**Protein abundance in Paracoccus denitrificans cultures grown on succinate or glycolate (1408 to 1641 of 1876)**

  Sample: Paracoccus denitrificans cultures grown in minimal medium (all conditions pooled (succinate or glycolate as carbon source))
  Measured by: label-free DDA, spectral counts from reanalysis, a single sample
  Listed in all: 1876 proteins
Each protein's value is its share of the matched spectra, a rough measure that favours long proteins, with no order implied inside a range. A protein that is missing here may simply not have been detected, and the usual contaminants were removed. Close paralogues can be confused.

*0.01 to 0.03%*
aroK (Shikimate kinase); aroQ (3-dehydroquinate dehydratase); ccmA (Cytochrome c biogenesis ATP-binding export protein CcmA); coaE (Dephospho-CoA kinase); ctaA (Heme A synthase); deoB (Phosphopentomutase); dnaG (DNA primase); dnaQ (DNA polymerase III subunit epsilon); dtd (D-aminoacyl-tRNA deacylase); edd (Phosphogluconate dehydratase); glgC (Glucose-1-phosphate adenylyltransferase); hisE (Phosphoribosyl-ATP pyrophosphatase).
hisI (Phosphoribosyl-AMP cyclohydrolase); hutI (Imidazolonepropionase); lgt (Phosphatidylglycerol--prolipoprotein diacylglyceryl transferase); lipB (Octanoyltransferase); miaA (tRNA dimethylallyltransferase); panC (Pantothenate synthetase); Pden_0018 (GCN5-related N-acetyltransferase); Pden_0054 (Phenylacetate-CoA ligase, putative); Pden_0113 (NAD(+) hydrolase PdTIR); Pden_0145 (Transcriptional regulator, CopG family); Pden_0164 (Transcriptional regulator, TetR family); Pden_0229 (Xylose isomerase domain protein TIM barrel).
Pden_0232 (Transcriptional regulator, TetR family); Pden_0241 ((R)-2-hydroxyacid dehydrogenase); Pden_0251 (PfkB domain protein); Pden_0290 (Aminotransferase); Pden_0310 (Two component transcriptional regulator, winged helix family); Pden_0322 (Allophanate hydrolase subunit 2); Pden_0328 (Glyoxalase/bleomycin resistance protein/dioxygenase); Pden_0331 (Glyoxalase/bleomycin resistance protein/dioxygenase); Pden_0332 (Glutathione S-transferase, N-terminal domain); Pden_0368 (Uncharacterized protein); Pden_0410 (Transcriptional regulator, AsnC family); Pden_0443 (IrrE N-terminal-like domain-containing protein).
Pden_0532 (UspA domain protein); Pden_0533 (Sugar transferase); Pden_0573 (DUF1989 domain-containing protein); Pden_0584 (Cell division protein FtsL); Pden_0596 (Sulfotransferase family protein); Pden_0612 (DUF924 domain-containing protein); Pden_0645 (Peptide deformylase-like); Pden_0685 (Cell division and transport-associated protein TolA); Pden_0724 (Transcriptional regulator, LysR family); Pden_0727 (Biopolymer transport protein ExbB); Pden_0739 (ABC transporter related protein); Pden_0817 (CreA family protein).
Pden_0834 (Glycosyl transferase, WecB/TagA/CpsF family); Pden_0869 (DUF2478 domain-containing protein); Pden_0902 (Permease YjgP/YjgQ family protein); Pden_0904 (DNA polymerase III chi subunit, HolC); Pden_0926 (DUF305 domain-containing protein); Pden_0930 (Uncharacterized protein); Pden_0941 (Malate/L-lactate dehydrogenase); Pden_0975 (Putative phage repressor); Pden_1046 (Transcriptional regulator, LacI family); Pden_1067 (OsmC family protein); Pden_1068 (Transcriptional regulator, MarR family); Pden_1093 (Putative transcriptional regulator, XRE family).
Pden_1094 (Uncharacterized protein); Pden_1238 (Murein endopeptidase K); Pden_1269 (DUF2155 domain-containing protein); Pden_1289 (Multisubunit potassium/proton antiporter, PhaB subunit / multisubunit potassium/proton antiporter, PhaA subunit); Pden_1326 (Oligopeptide transport system permease protein OppC); Pden_1327 (Binding-protein-dependent transport systems inner membrane component); Pden_1360 (ABC transporter related protein); Pden_1385 (5-formyltetrahydrofolate cyclo-ligase); Pden_1391 (BolA family protein); Pden_1398 (Gamma-glutamylputrescine oxidase); Pden_1402 (2-amino-4-hydroxy-6-hydroxymethyldihydropteridine pyrophosphokinase); Pden_1407 (DUF2125 domain-containing protein).
Pden_1687 (Transcriptional regulator, AraC family with amidase-like domain); Pden_1729 (Alanine dehydrogenase); Pden_1732 (Putative glutathione S-transferase); Pden_1831 (Alpha/beta hydrolase fold protein); Pden_1893 (peptide-methionine (R)-S-oxide reductase); Pden_1896 (Choline dehydrogenase); Pden_1899 (Substrate-binding region of ABC-type glycine betaine transport system); Pden_1909 (Stringent starvation protein B); Pden_1928 (Cell wall hydrolase, SleB); Pden_1940 (FAD dependent oxidoreductase); Pden_1964 (Nucleotidyl transferase AbiEii/AbiGii toxin family protein); Pden_1969 (cGAS/DncV-like nucleotidyltransferase C-terminal helical domain-containing protein).
Pden_1990 (Lipoprotein); Pden_2017 (ABC transporter related protein); Pden_2028 (DUF465 domain-containing protein); Pden_2087 (ATP-binding protein); Pden_2160 (Monosaccharide ABC transporter substrate-binding protein, CUT2 family); Pden_2163 (Alcohol dehydrogenase GroES domain protein); Pden_2171 (Uncharacterized protein); Pden_2205 (Heat shock protein Hsp20); Pden_2230 (biotin--[biotin carboxyl-carrier protein] ligase); Pden_2235 (NADH-quinone oxidoreductase subunit J); Pden_2237 (Carboxymuconolactone decarboxylase); Pden_2242 (DUF5333 domain-containing protein).
Pden_2255 (D-galactarate dehydratase); Pden_2256 (DNA alkylation repair protein); Pden_2259 (Ribonuclease T2); Pden_2277 (N-formylglutamate amidohydrolase); Pden_2313 (Nuclear transport factor 2 family protein); Pden_2318 (HTH-type transcriptional regulator MetR); Pden_2323 (Putative methyltransferase); Pden_2340 (Molybdopterin synthase catalytic subunit); Pden_2341 (Molybdopterin synthase subunit MoaD); Pden_2382 (isochorismate synthase); Pden_2473 (SIS domain-containing protein); Pden_2526 (Uncharacterized protein).
Pden_2528 (YdhG-like domain-containing protein); Pden_2575 (Polynucleotide adenylyltransferase region); Pden_2600 (Two component transcriptional regulator, winged helix family); Pden_2657 (Thioeseterase); Pden_2669 (Outer membrane lipoprotein carrier protein LolA); Pden_2708 (NLP/P60 protein); Pden_2719 (Heparinase II/III family protein); Pden_2737 (YbjN domain-containing protein); Pden_2769 (Glutathione S-transferase, N-terminal domain); Pden_2771 (5'-nucleotidase, lipoprotein e(P4) family); Pden_2779 (histidine kinase); Pden_2794 (DNA 3'-5' helicase).
Pden_2795 (Putative helicase/exonuclease); Pden_2802 (Isocitrate lyase/phosphoenolpyruvate mutase family protein); Pden_2807 (GAF domain-containing protein); Pden_2821 (Anti-sigma factor NepR domain-containing protein); Pden_2843 (GCN5-related N-acetyltransferase); Pden_2847 (Transcriptional regulator, TetR family); Pden_2867 (Transcriptional regulator, MerR family); Pden_2883 (DUF952 domain-containing protein); Pden_2908 (Short-chain dehydrogenase/reductase SDR); Pden_2940 (Transcriptional regulator, TetR family); Pden_2963 (C4-dicarboxylate transport sensor protein DctB); Pden_2967 (Enoyl-CoA hydratase domain-containing protein 3, mitochondrial).
Pden_2982 (ABC transporter related protein); Pden_3010 (Periplasmic binding protein); Pden_3071 (Aconitate hydratase A); Pden_3095 (Nickel-dependent hydrogenase, large subunit); Pden_3176 (PIN domain-containing protein); Pden_3228 (Aldehyde dehydrogenase); Pden_3235 (AB hydrolase-1 domain-containing protein); Pden_3237 (Transcriptional regulator, LysR family); Pden_3332 (Putative plasmid maintenance system antidote protein, XRE family); Pden_3389 (Transcriptional regulator, GntR family); Pden_3403 (Two component transcriptional regulator, winged helix family); Pden_3404 (Probable sugar-binding periplasmic protein).
Pden_3425 (Probable branched-chain-amino-acid aminotransferase); Pden_3479 (Transcriptional regulator, IclR family); Pden_3480 (TRAP dicarboxylate transporter, DctP subunit); Pden_3484 (Cytosolic protein); Pden_3510 (Pirin domain protein); Pden_3525 (ABC transporter related protein); Pden_3548 (fumarylacetoacetase); Pden_3573 (Transcriptional regulator, GntR family); Pden_3591 (Addiction module antitoxin, RelB/DinJ family); Pden_3621 (Flavin reductase like domain-containing protein); Pden_3642 (Methylglutaconyl-CoA hydratase); Pden_3656 (GumN family protein).
Pden_3657 (DUF4440 domain-containing protein); Pden_3663 (UPF0260 protein Pden_3663); Pden_3686 (Uncharacterized protein); Pden_3691 (ABC transporter related protein); Pden_3694 (CBS domain containing protein); Pden_3709 (ADP/GDP-polyphosphate phosphotransferase); Pden_3824 (CoA-binding domain protein); Pden_3825 (YHS domain-containing protein); Pden_3863 (Glyoxalase/bleomycin resistance protein/dioxygenase); Pden_3867 (DedA family protein); Pden_3870 (Cyclase/dehydrase); Pden_3893 (Septum formation initiator).
Pden_3894 (Probable succinyl-diaminopimelate desuccinylase); Pden_3896 (DUF1523 family protein); Pden_3909 (Lipid-A-disaccharide synthase); Pden_3915 (5-hydroxyisourate hydrolase); Pden_3988 (VWA containing CoxE family protein); Pden_4000 (Outer membrane chaperone Skp (OmpH)); Pden_4026 (Tetracyclin repressor-like C-terminal domain-containing protein); Pden_4038 (mannose-1-phosphate guanylyltransferase); Pden_4039 (Thiamine pyrimidine synthase); Pden_4042 (DUF3422 domain-containing protein); Pden_4070 (DNA recombination protein RmuC homolog); Pden_4074 (Transcriptional regulator, TetR family).
Pden_4079 (Glutamyl-tRNA synthetase, class Ic); Pden_4173 (TonB-dependent receptor); Pden_4177 (Mannitol dehydrogenase, C-terminal domain); Pden_4203 (Periplasmic binding protein); Pden_4238 (Putative transcriptional regulator, Crp/Fnr family); Pden_4249 (Sodium:dicarboxylate symporter); Pden_4265 (Transcriptional regulator, GntR family); Pden_4293 (Transcriptional regulator, HxlR family); Pden_4324 (OmpA/MotB domain protein); Pden_4325 (Phosphate regulon transcriptional regulatory protein PhoB); Pden_4328 (Phosphate transport system permease protein PstA); Pden_4385 (ABC transporter related protein).
Pden_4397 (Glycolate oxidase iron-sulfur subunit); Pden_4411 (L-carnitine dehydratase/bile acid-inducible protein F); Pden_4425 (Glycogen debranching enzyme GlgX); Pden_4457 (pyridoxal kinase); Pden_4480 (Acyl-CoA dehydrogenase domain protein); Pden_4481 (3-hydroxyisobutyryl-CoA hydrolase); Pden_4515 (3-demethylubiquinone-9 3-methyltransferase); Pden_4549 (Alcohol dehydrogenase 2); Pden_4557 (Peptidase S8 and S53, subtilisin, kexin, sedolisin); Pden_4558 (RNA polymerase, sigma-24 subunit, ECF subfamily); Pden_4617 (Transcriptional regulator, GntR family); Pden_4667 (Amino acid ABC transporter substrate-binding protein, PAAT family).
Pden_4668 (Amino acid ABC transporter ATP-binding protein, PAAT family); Pden_4685 (Secretion protein HlyD family protein); Pden_4701 (Transcriptional regulator, ArsR family); Pden_4742 (Oxidoreductase molybdopterin-binding domain-containing protein); Pden_4743 (Peptidoglycan-binding domain 1 protein); Pden_4758 (3-methyl-2-oxobutanoate dehydrogenase (2-methylpropanoyl-transferring)); Pden_4760 (Dihydrolipoyl dehydrogenase); Pden_4818 (Transcriptional regulator, IclR family); Pden_4820 (AMP-dependent synthetase and ligase); Pden_4870 (Transcriptional regulator, XRE family); Pden_4881 (Substrate-binding region of ABC-type glycine betaine transport system); Pden_4923 (Transcriptional regulator, IclR family).
Pden_4928 (Galactarate dehydratase); Pden_4930 (2-keto-3-deoxy-phosphogalactonate aldolase); Pden_4957 (Transcriptional regulator, AsnC family); Pden_4989 (Transcriptional regulator, Fis family); Pden_4995 (Transcriptional regulator, GntR family); Pden_5017 (Nitroreductase domain-containing protein); Pden_5030 (LicD family protein); Pden_5100 (Esterase/lipase-like protein); priA (Replication restart protein PriA); recF (DNA replication and repair protein RecF); rpsU (Small ribosomal subunit protein bS21); ruvB (Holliday junction branch migration complex subunit RuvB).
smpB (SsrA-binding protein); trmD (tRNA (guanine-N(1)-)-methyltransferase); ugpC (sn-glycerol-3-phosphate import ATP-binding protein UgpC); uvrC (UvrABC system protein C); xylB (Xylulose kinase); ydiU (Protein nucleotidyltransferase YdiU).